# Sur-8 (Leucine-rich repeat protein soc-2 homolog) in Drosophila melanogaster

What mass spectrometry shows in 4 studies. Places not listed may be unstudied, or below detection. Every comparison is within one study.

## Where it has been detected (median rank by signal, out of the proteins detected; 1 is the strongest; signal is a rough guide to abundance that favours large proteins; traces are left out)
• S2R+ cells; rank 2100 of 4200 (1 study)
• prepupa; rank 3900 of 6900 (1 study)
• head; rank 3600 of 5800 (2 studies, 3500 to 3700)

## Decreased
• Drosophila S2R+ cells; Fl(2)d knockdown vs lacZ control knockdown: 2.1-fold (n=4)